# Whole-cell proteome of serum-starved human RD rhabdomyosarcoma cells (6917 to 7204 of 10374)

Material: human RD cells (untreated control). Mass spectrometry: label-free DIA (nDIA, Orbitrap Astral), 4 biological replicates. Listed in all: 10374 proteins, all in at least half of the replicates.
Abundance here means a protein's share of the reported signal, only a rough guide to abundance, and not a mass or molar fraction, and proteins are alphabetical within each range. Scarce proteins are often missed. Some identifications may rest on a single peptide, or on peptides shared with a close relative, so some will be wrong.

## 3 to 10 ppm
  ACD (Adrenocortical dysplasia protein homolog) [Q96AP0]
  ADCY3 (Adenylate cyclase type 3) [O60266]
  ADCY5 (Adenylate cyclase type 5) [O95622]
  ADGRE2 (Adhesion G protein-coupled receptor E2) [Q9UHX3]
  AFG1L (AFG1-like ATPase) [Q8WV93]
  AIRIM (AFG2-interacting ribosome maturation factor) [Q9NX04]
  AKR1C3 (Aldo-keto reductase family 1 member C3) [P42330]
  ALKBH2 (DNA oxidative demethylase ALKBH2) [Q6NS38]
  ALX4 (Homeobox protein aristaless-like 4) [Q9H161]
  AMACR (Alpha-methylacyl-CoA racemase) [Q9UHK6]
  ANAPC16 (Anaphase-promoting complex subunit 16) [Q96DE5]
  ANK1 (Ankyrin-1) [P16157]
  ANKRD13D (Ankyrin repeat domain-containing protein 13D) [Q6ZTN6]
  ANKRD40 (Ankyrin repeat domain-containing protein 40) [Q6AI12]
  ANKRD49 (Ankyrin repeat domain-containing protein 49) [Q8WVL7]
  AP4M1 (AP-4 complex subunit mu-1) [O00189]
  ARL4C (ADP-ribosylation factor-like protein 4C) [P56559]
  ARMC5 (Armadillo repeat-containing protein 5) [Q96C12]
  ARVCF (Splicing regulator ARVCF) [O00192]
  ASB1 (Ankyrin repeat and SOCS box protein 1) [Q9Y576]
  ASH1L (Histone-lysine N-methyltransferase ASH1L) [Q9NR48]
  BAZ2B (Bromodomain adjacent to zinc finger domain protein 2B) [Q9UIF8]
  BLM (RecQ-like DNA helicase BLM) [P54132]
  BMP2K (BMP-2-inducible protein kinase) [Q9NSY1]
  BNIP2 (BCL2/adenovirus E1B 19 kDa protein-interacting protein 2) [Q12982]
  BNIP3L (BCL2/adenovirus E1B 19 kDa protein-interacting protein 3-like) [O60238]
  BRCA1 (Breast cancer type 1 susceptibility protein) [P38398]
  BRCA2 (Breast cancer type 2 susceptibility protein) [P51587]
  BRMS1L (Breast cancer metastasis-suppressor 1-like protein) [Q5PSV4]
  C18orf21 (UPF0711 protein C18orf21) [Q32NC0]
  C2orf88 (Small membrane A-kinase anchor protein) [Q9BSF0]
  CACNA1S (Voltage-dependent L-type calcium channel subunit alpha-1S) [Q13698]
  CARMIL2 (Capping protein, Arp2/3 and myosin-I linker protein 2) [Q6F5E8]
  CAV2 (Caveolin-2) [P51636]
  CC2D2A (Coiled-coil and C2 domain-containing protein 2A) [Q9P2K1]
  CCDC186 (Coiled-coil domain-containing protein 186) [Q7Z3E2]
  CCDC28A (Coiled-coil domain-containing protein 28A) [Q8IWP9]
  CCNL2 (Cyclin-L2) [Q96S94]
  CDCA3 (Cell division cycle-associated protein 3) [Q99618]
  CDH24 (Cadherin-24) [Q86UP0]
  CDR2L (Cerebellar degeneration-related protein 2-like) [Q86X02]
  CECR2 (Chromatin remodeling regulator CECR2) [Q9BXF3]
  CENPN (Centromere protein N) [Q96H22]
  CEP135 (Centrosomal protein of 135 kDa) [Q66GS9]
  CEP170B (Centrosomal protein of 170 kDa protein B) [Q9Y4F5]
  CEP295 (Centrosomal protein of 295 kDa) [Q9C0D2]
  CEP76 (Centrosomal protein of 76 kDa) [Q8TAP6]
  CLCN6 (H(+)/Cl(-) exchange transporter 6) [P51797]
  CLK2 (Dual specificity protein kinase CLK2) [P49760]
  CNTRL (Centriolin) [Q7Z7A1]
  CRADD (Death domain-containing protein CRADD) [P78560]
  CRCP (DNA-directed RNA polymerase III subunit RPC9) [O75575]
  CTBS (Di-N-acetylchitobiase) [Q01459]
  CXXC5 (CXXC-type zinc finger protein 5) [Q7LFL8]
  CYLD (Ubiquitin carboxyl-terminal hydrolase CYLD) [Q9NQC7]
  DDR1 (Epithelial discoidin domain-containing receptor 1) [Q08345]
  DMGDH (Dimethylglycine dehydrogenase, mitochondrial) [Q9UI17]
  DNAH8 (Dynein axonemal heavy chain 8) [Q96JB1]
  DNAJC1 (DnaJ homolog subfamily C member 1) [Q96KC8]
  DPH3 (Diphthamide biosynthesis protein 3) [Q96FX2]
  DPP8 (Dipeptidyl peptidase 8) [Q6V1X1]
  DUSP6 (Dual specificity protein phosphatase 6) [Q16828]
  DYNC2I2 (Cytoplasmic dynein 2 intermediate chain 2) [Q96EX3]
  DYNC2LI1 (Cytoplasmic dynein 2 light intermediate chain 1) [Q8TCX1]
  DYNLT2B (Dynein light chain Tctex-type protein 2B) [Q8WW35]
  EEF1AKMT4 (EEF1A lysine methyltransferase 4) [P0DPD7]
  EFR3B (Protein EFR3 homolog B) [Q9Y2G0]
  ENGASE (Cytosolic endo-beta-N-acetylglucosaminidase) [Q8NFI3]
  ENPP1 (Ectonucleotide pyrophosphatase/phosphodiesterase family member 1) [P22413]
  EPB41L1 (Band 4.1-like protein 1) [Q9H4G0]
  EPHX2 (Bifunctional epoxide hydrolase 2) [P34913]
  EPSTI1 (Epithelial-stromal interaction protein 1) [Q96J88]
  ESPL1 (Separin) [Q14674]
  ESRRA (Steroid hormone receptor ERR1) [P11474]
  FAM107B (Protein FAM107B) [Q9H098]
  FAM133A (Protein FAM133A) [Q8N9E0]
  FAM193A (Protein FAM193A) [P78312]
  FAM234A (Protein FAM234A) [Q9H0X4]
  FAM241B (Protein FAM241B) [Q96D05]
  FARS2 (Phenylalanine--tRNA ligase, mitochondrial) [O95363]
  FBXL20 (F-box/LRR-repeat protein 20) [Q96IG2]
  FBXO5 (F-box only protein 5) [Q9UKT4]
  FBXO9 (F-box only protein 9) [Q9UK97]
  FES (Tyrosine-protein kinase Fes/Fps) [P07332]
  GALK2 (N-acetylgalactosamine kinase) [Q01415]
  GALNT12 (Polypeptide N-acetylgalactosaminyltransferase 12) [Q8IXK2]
  GDPGP1 (GDP-D-glucose phosphorylase 1) [Q6ZNW5]
  GEN1 (Flap endonuclease GEN homolog 1) [Q17RS7]
  GLCE (D-glucuronyl C5-epimerase) [O94923]
  GLI2 (Zinc finger protein GLI2) [P10070]
  GPC2 (Glypican-2) [Q8N158]
  GPR180 (Integral membrane protein GPR180) [Q86V85]
  GPS2 (G protein pathway suppressor 2) [Q13227]
  HAUS7 (HAUS augmin-like complex subunit 7) [Q99871]
  HDAC8 (Histone deacetylase 8) [Q9BY41]
  HIVEP2 (Transcription factor HIVEP2) [P31629]
  HOOK2 (Protein Hook homolog 2) [Q96ED9]
  HOXC8 (Homeobox protein Hox-C8) [P31273]
  IFT140 (Intraflagellar transport protein 140 homolog) [Q96RY7]
  IGDCC4 (Immunoglobulin superfamily DCC subclass member 4) [Q8TDY8]
  IGSF3 (Immunoglobulin superfamily member 3) [O75054]
  IKZF5 (Zinc finger protein Pegasus) [Q9H5V7]
  INPP5B (Type II inositol 1,4,5-trisphosphate 5-phosphatase) [P32019]
  IRF9 (Interferon regulatory factor 9) [Q00978]
  IRS2 (Insulin receptor substrate 2) [Q9Y4H2]
  ITGA9 (Integrin alpha-9) [Q13797]
  JMJD8 (JmjC domain-containing protein 8) [Q96S16]
  JTB (Protein JTB) [O76095]
  JUNB (Transcription factor JunB) [P17275]
  KANK1 (KN motif and ankyrin repeat domain-containing protein 1) [Q14678]
  KAT2B (Histone acetyltransferase KAT2B) [Q92831]
  KCNAB1 (Voltage-gated potassium channel subunit beta-1) [Q14722]
  KCTD3 (BTB/POZ domain-containing protein KCTD3) [Q9Y597]
  KHDRBS3 (KH domain-containing, RNA-binding, signal transduction-associated protein 3) [O75525]
  KIF18A (Kinesin-like protein KIF18A) [Q8NI77]
  KISS1 (Metastasis-suppressor KiSS-1) [Q15726]
  KMT5B (Histone-lysine N-methyltransferase KMT5B) [Q4FZB7]
  L1RE1 (LINE-1 retrotransposable element ORF1 protein) [Q9UN81]
  L3MBTL2 (Lethal(3)malignant brain tumor-like protein 2) [Q969R5]
  LARP6 (La-related protein 6) [Q9BRS8]
  LBH (Protein LBH) [Q53QV2]
  LGR5 (Leucine-rich repeat-containing G-protein coupled receptor 5) [O75473]
  LIN52 (Protein lin-52 homolog) [Q52LA3]
  LMBR1 (Limb region 1 protein homolog) [Q8WVP7]
  MAFF (Transcription factor MafF) [Q9ULX9]
  MAN2A2 (Alpha-mannosidase 2x) [P49641]
  MAPDA (N6-Methyl-AMP deaminase) [Q6DHV7]
  MARF1 (Meiosis regulator and mRNA stability factor 1) [Q9Y4F3]
  MBD4 (Methyl-CpG-binding domain protein 4) [O95243]
  MDK (Midkine) [P21741]
  MED13 (Mediator of RNA polymerase II transcription subunit 13) [Q9UHV7]
  MED7 (Mediator of RNA polymerase II transcription subunit 7) [O43513]
  MEIS1 (Homeobox protein Meis1) [O00470]
  MEX3A (RNA-binding protein MEX3A) [A1L020]
  MGLL (Monoglyceride lipase) [Q99685]
  MINK1 (Misshapen-like kinase 1) [Q8N4C8]
  MIS18A (Protein Mis18-alpha) [Q9NYP9]
  MKNK1 (MAP kinase-interacting serine/threonine-protein kinase 1) [Q9BUB5]
  MLXIP (MLX-interacting protein) [Q9HAP2]
  MMRN1 (Multimerin-1) [Q13201]
  MND1 (Meiotic nuclear division protein 1 homolog) [Q9BWT6]
  MOCS1 (Molybdenum cofactor biosynthesis protein 1) [Q9NZB8]
  MON1A (Vacuolar fusion protein MON1 homolog A) [Q86VX9]
  MPP2 (MAGUK p55 subfamily member 2) [Q14168]
  MRGPRF (Mas-related G-protein coupled receptor member F) [Q96AM1]
  MRM2 (rRNA methyltransferase 2, mitochondrial) [Q9UI43]
  MSL2 (E3 ubiquitin-protein ligase MSL2) [Q9HCI7]
  MSTN (Growth/differentiation factor 8) [O14793]
  MTCL3 (Microtubule cross-linking factor 3) [Q5TF21]
  MTERF1 (Transcription termination factor 1, mitochondrial) [Q99551]
  MTMR10 (Myotubularin-related protein 10) [Q9NXD2]
  MTNAP1 (Mitochondrial nucleoid-associated protein 1) [Q9BSJ5]
  MTRR (Methionine synthase reductase) [Q9UBK8]
  NAA80 (N-alpha-acetyltransferase 80) [Q93015]
  NAF1 (H/ACA ribonucleoprotein complex non-core subunit NAF1) [Q96HR8]
  NCOA3 (Nuclear receptor coactivator 3) [Q9Y6Q9]
  NEK1 (Serine/threonine-protein kinase Nek1) [Q96PY6]
  NEURL4 (Neuralized-like protein 4) [Q96JN8]
  NFASC (Neurofascin) [O94856]
  NLGN1 (Neuroligin-1) [Q8N2Q7]
  NLRX1 (NLR family member X1) [Q86UT6]
  NPAT (Protein NPAT) [Q14207]
  NPEPL1 (Probable aminopeptidase NPEPL1) [Q8NDH3]
  NPR2 (Atrial natriuretic peptide receptor 2) [P20594]
  NPRL3 (GATOR1 complex protein NPRL3) [Q12980]
  NRP2 (Neuropilin-2) [O60462]
  OBI1 (ORC ubiquitin ligase 1) [Q5W0B1]
  ODF2 (Outer dense fiber protein 2) [Q5BJF6]
  PCDHB11 (Protocadherin beta-11) [Q9Y5F2]
  PCDHB2 (Protocadherin beta-2) [Q9Y5E7]
  PCSK1 (Neuroendocrine convertase 1) [P29120]
  PDE3B (cGMP-inhibited 3',5'-cyclic phosphodiesterase 3B) [Q13370]
  PDE4B (3',5'-cyclic-AMP phosphodiesterase 4B) [Q07343]
  PET100 (Protein PET100 homolog, mitochondrial) [P0DJ07]
  PEX6 (Peroxisomal ATPase PEX6) [Q13608]
  PGS1 (CDP-diacylglycerol--glycerol-3-phosphate 3-phosphatidyltransferase, mitochondrial) [Q32NB8]
  PI4K2B (Phosphatidylinositol 4-kinase type 2-beta) [Q8TCG2]
  PIAS1 (E3 SUMO-protein ligase PIAS1) [O75925]
  PIAS4 (E3 SUMO-protein ligase PIAS4) [Q8N2W9]
  PID1 (PTB-containing, cubilin and LRP1-interacting protein) [Q7Z2X4]
  PITX2 (Pituitary homeobox 2) [Q99697]
  PJA2 (E3 ubiquitin-protein ligase Praja-2) [O43164]
  PKIG (cAMP-dependent protein kinase inhibitor gamma) [Q9Y2B9]
  PLEKHO1 (Pleckstrin homology domain-containing family O member 1) [Q53GL0]
  PLPP5 (Phospholipid phosphatase 5) [Q8NEB5]
  PLSCR3 (Phospholipid scramblase 3) [Q9NRY6]
  POLH (DNA polymerase eta) [Q9Y253]
  POLR1H (DNA-directed RNA polymerase I subunit RPA12) [Q9P1U0]
  POTEF (POTE ankyrin domain family member F) [A5A3E0]
  PPM1H (Protein phosphatase 1H) [Q9ULR3]
  PPP1R35 (Protein phosphatase 1 regulatory subunit 35) [Q8TAP8]
  PPP3CC (Serine/threonine-protein phosphatase 2B catalytic subunit gamma isoform) [P48454]
  PPT2 (Lysosomal thioesterase PPT2) [Q9UMR5]
  PRKCE (Protein kinase C epsilon type) [Q02156]
  PTPN3 (Tyrosine-protein phosphatase non-receptor type 3) [P26045]
  PUS3 (tRNA pseudouridine(38/39) synthase) [Q9BZE2]
  RAB2B (Ras-related protein Rab-2B) [Q8WUD1]
  RAB39B (Ras-related protein Rab-39B) [Q96DA2]
  RAC3 (Ras-related C3 botulinum toxin substrate 3) [P60763]
  RAD51 (DNA repair protein RAD51 homolog 1) [Q06609]
  RCOR2 (REST corepressor 2) [Q8IZ40]
  RERG (Ras-related and estrogen-regulated growth inhibitor) [Q96A58]
  REXO1 (RNA exonuclease 1 homolog) [Q8N1G1]
  RHBDD1 (Rhomboid-related protein 4) [Q8TEB9]
  RHOBTB3 (Rho-related BTB domain-containing protein 3) [O94955]
  RIC1 (Guanine nucleotide exchange factor subunit RIC1) [Q4ADV7]
  RIPOR2 (Rho family-interacting cell polarization regulator 2) [Q9Y4F9]
  RNF113B (RING finger protein 113B) [Q8IZP6]
  RPS6KA2 (Ribosomal protein S6 kinase alpha-2) [Q15349]
  RREB1 (Ras-responsive element-binding protein 1) [Q92766]
  RSPRY1 (RING finger and SPRY domain-containing protein 1) [Q96DX4]
  SAMTOR (S-adenosylmethionine sensor upstream of mTORC1) [Q1RMZ1]
  SCAI (Protein SCAI) [Q8N9R8]
  SEC14L4 (SEC14-like protein 4) [Q9UDX3]
  SEMA3D (Semaphorin-3D) [O95025]
  SEPTIN4 (Septin-4) [O43236]
  SETMAR (Histone-lysine N-methyltransferase SETMAR) [Q53H47]
  SEZ6L2 (Seizure 6-like protein 2) [Q6UXD5]
  SGCA (Alpha-sarcoglycan) [Q16586]
  SGCB (Beta-sarcoglycan) [Q16585]
  SGCE (Epsilon-sarcoglycan) [O43556]
  SH3D19 (SH3 domain-containing protein 19) [Q5HYK7]
  SIAE (Sialate O-acetylesterase) [Q9HAT2]
  SIAH1 (E3 ubiquitin-protein ligase SIAH1) [Q8IUQ4]
  SLC25A36 (Solute carrier family 25 member 36) [Q96CQ1]
  SLC39A3 (Zinc transporter ZIP3) [Q9BRY0]
  SLC67A1 (Solute carrier family 67 member A1) [Q96BI1]
  SMAD5 (Mothers against decapentaplegic homolog 5) [Q99717]
  SMTN (Smoothelin) [P53814]
  SNX16 (Sorting nexin-16) [P57768]
  SOWAHC (Ankyrin repeat domain-containing protein SOWAHC) [Q53LP3]
  SPHK2 (Sphingosine kinase 2) [Q9NRA0]
  SPICE1 (Spindle and centriole-associated protein 1) [Q8N0Z3]
  SPPL2A (Signal peptide peptidase-like 2A) [Q8TCT8]
  SRGAP1 (SLIT-ROBO Rho GTPase-activating protein 1) [Q7Z6B7]
  SSBP2 (Single-stranded DNA-binding protein 2) [P81877]
  SSBP4 (Single-stranded DNA-binding protein 4) [Q9BWG4]
  SSH2 (Protein phosphatase Slingshot homolog 2) [Q76I76]
  STX19 (Syntaxin-19) [Q8N4C7]
  SUV39H1 (Histone-lysine N-methyltransferase SUV39H1) [O43463]
  SUV39H2 (Histone-lysine N-methyltransferase SUV39H2) [Q9H5I1]
  SYDE1 (Rho GTPase-activating protein SYDE1) [Q6ZW31]
  TENT2 (Poly(A) RNA polymerase GLD2) [Q6PIY7]
  TEX261 (Protein TEX261) [Q6UWH6]
  TGIF1 (Homeobox protein TGIF1) [Q15583]
  THSD1 (Thrombospondin type-1 domain-containing protein 1) [Q9NS62]
  THTPA (Thiamine-triphosphatase) [Q9BU02]
  TMEM104 (Transmembrane protein 104) [Q8NE00]
  TMEM175 (Endosomal/lysosomal proton channel TMEM175) [Q9BSA9]
  TMPPE (Transmembrane protein with metallophosphoesterase domain) [Q6ZT21]
  TNFRSF10A (Tumor necrosis factor receptor superfamily member 10A) [O00220]
  TNRC6C (Trinucleotide repeat-containing gene 6C protein) [Q9HCJ0]
  TPD52L1 (Tumor protein D53) [Q16890]
  TPGS1 (Tubulin polyglutamylase complex subunit 1) [Q6ZTW0]
  TRAPPC10 (Trafficking protein particle complex subunit 10) [P48553]
  TRIM9 (E3 ubiquitin-protein ligase TRIM9) [Q9C026]
  TRPS1 (Zinc finger transcription factor Trps1) [Q9UHF7]
  TSHZ3 (Teashirt homolog 3) [Q63HK5]
  TTC33 (Tetratricopeptide repeat protein 33) [Q6PID6]
  TVP23C (Golgi apparatus membrane protein TVP23 homolog C) [Q96ET8]
  TXNL4B (Thioredoxin-like protein 4B) [Q9NX01]
  TYK2 (Non-receptor tyrosine-protein kinase TYK2) [P29597]
  UBE2J2 (Ubiquitin-conjugating enzyme E2 J2) [Q8N2K1]
  UNC13B (Protein unc-13 homolog B) [O14795]
  USP1 (Ubiquitin carboxyl-terminal hydrolase 1) [O94782]
  VGLL4 (Transcription cofactor vestigial-like protein 4) [Q14135]
  VHL (von Hippel-Lindau disease tumor suppressor) [P40337]
  WDR83 (WD repeat domain-containing protein 83) [Q9BRX9]
  WDSUB1 (WD repeat, SAM and U-box domain-containing protein 1) [Q8N9V3]
  WIPI1 (WD repeat domain phosphoinositide-interacting protein 1) [Q5MNZ9]
  WNT9A (Protein Wnt-9a) [O14904]
  XIRP1 (Xin actin-binding repeat-containing protein 1) [Q702N8]
  XPR1 (Solute carrier family 53 member 1) [Q9UBH6]
  XYLB (Xylulose kinase) [O75191]
  XYLT2 (Xylosyltransferase 2) [Q9H1B5]
  ZBED1 (E3 SUMO-protein ligase ZBED1) [O96006]
  ZBTB21 (Zinc finger and BTB domain-containing protein 21) [Q9ULJ3]
  ZFAND5 (AN1-type zinc finger protein 5) [O76080]
  ZFP36L2 (mRNA decay activator protein ZFP36L2) [P47974]
  ZFY (Zinc finger Y-chromosomal protein) [P08048]
  ZHX1 (Zinc fingers and homeoboxes protein 1) [Q9UKY1]
  ZKSCAN1 (Zinc finger protein with KRAB and SCAN domains 1) [P17029]
  ZMIZ1 (Zinc finger MIZ domain-containing protein 1) [Q9ULJ6]
  ZNF43 (Zinc finger protein 43) [P17038]
  ZNF451 (E3 SUMO-protein ligase ZNF451) [Q9Y4E5]
  ZNF516 (Zinc finger protein 516) [Q92618]
  ZNF524 (Zinc finger protein 524) [Q96C55]
  ZNF568 (Zinc finger protein 568) [Q3ZCX4]